**Cul7 Cullin-7 in Rattus norvegicus**

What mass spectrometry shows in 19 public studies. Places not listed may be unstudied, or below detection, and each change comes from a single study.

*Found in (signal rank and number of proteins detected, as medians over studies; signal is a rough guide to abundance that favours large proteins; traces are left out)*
• cultured neuronal cells; no. 720 of 6300 (1 study)
• RCS cells; no. 760 of 3400 (1 study)
• primitive heart tube; no. 1500 of 7100 (1 study)
• heart primordium; no. 1500 of 7200 (1 study)
• cardiac fibroblasts; no. 950 of 2800 (1 study)
• atrial cardiomyocytes; no. 1900 of 4400 (1 study)
• cardiomyocytes; no. 2000 of 4200 (2 studies, 1500 to 2400)
• neurointermediate lobe of pituitary; no. 2900 of 7400 (2 studies, 2700 to 3200)
• bone marrow mesenchymal stromal cells; no. 3000 of 7300 (1 study)
• frontal cortex; no. 3100 of 6700 (1 study)
• spinal cord; no. 3000 of 5500 (2 studies, 2900 to 3200)
• nucleus accumbens; no. 3000 of 4600 (1 study)
• spermatocytes; no. 3000 of 4300 (1 study)
• hippocampus; no. 4900 of 7700 (2 studies, 3100 to 6800)
• INS-1E cells; no. 6900 of 10000 (1 study)

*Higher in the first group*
• 1 day of differentiation vs undifferentiated myoblasts, in membrane-enriched fraction of rat L6 myoblast cell line differentiated into myotubes: 1.3-fold (n=3)
• ATG5 knockout vs wild type, in rat PC12 cells (total cell lysate): 1.7-fold (n=3)

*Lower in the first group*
• 7-day myotubes vs undifferentiated myoblasts, in membrane-enriched fraction of rat L6 myoblast cell line differentiated into myotubes: 1.6-fold (n=3)

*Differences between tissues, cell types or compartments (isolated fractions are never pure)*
• cardiac fibroblasts vs cardiomyocytes, in Rattus norvegicus: 2-fold higher (n=3)